Sus scrofa BANF1 (Barrier-to-autointegration factor)

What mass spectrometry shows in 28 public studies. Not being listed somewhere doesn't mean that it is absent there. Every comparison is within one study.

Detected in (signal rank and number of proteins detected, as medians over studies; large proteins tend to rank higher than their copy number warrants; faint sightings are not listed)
  anterior pituitary cells	rank 86 of 6400 (1 study)
  pancreatic ductal organoids	rank 280 of 8300 (1 study)
  fermented sausage (Sus scrofa with Lactococcus lactis)	rank 190 of 1900 (1 study)
  sperm	rank 190 of 1800 (1 study)
  lung	rank 250 of 2800 (2 studies, 230 to 280)
  proximal colon	rank 390 of 3500 (1 study)
  distal colon	rank 430 of 3200 (1 study)
  liver	rank 590 of 5600 (1 study)
  sperm	rank 380 of 1700 (1 study)
  endometrium	rank 670 of 5100 (1 study)
  airway leukocytes	rank 500 of 2400 (1 study)
  oocytes	rank 470 of 1700 (1 study)
  cecum	rank 690 of 3500 (1 study)
  jejunum	rank 730 of 3500 (1 study)
  granulosa cells	rank 770 of 3700 (2 studies, 260 to 1300)
  lung	rank 820 of 4200 (2 studies, 560 to 1100)
  lung lower lobe	rank 770 of 3200 (1 study)
  lung upper lobe	rank 780 of 2900 (1 study)
  glomerulus	rank 610 of 1400 (1 study)
  duodenum	rank 1100 of 3500 (1 study)
  peripheral blood mononuclear cells	rank 970 of 2800 (1 study)
  heart left ventricle	rank 1200 of 3500 (1 study)
  heart	rank 780 of 1400 (1 study)
  vocal fold	rank 870 of 1600 (1 study)
  pancreas	rank 1800 of 6500 (2 studies, 650 to 3000)
  breast	rank 1200 of 2200 (1 study)
  stomach pylorus	rank 1500 of 3000 (1 study)
  skeletal muscle	rank 1900 of 3000 (1 study)
  caudate nucleus	rank 3000 of 5100 (1 study)

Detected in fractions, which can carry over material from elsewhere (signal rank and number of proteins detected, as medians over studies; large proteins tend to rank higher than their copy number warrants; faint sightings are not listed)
  stomach, extracellular matrix	rank 96 of 560 (1 study)
  seminal plasma, extracellular vesicles	rank 200 of 1700 (1 study)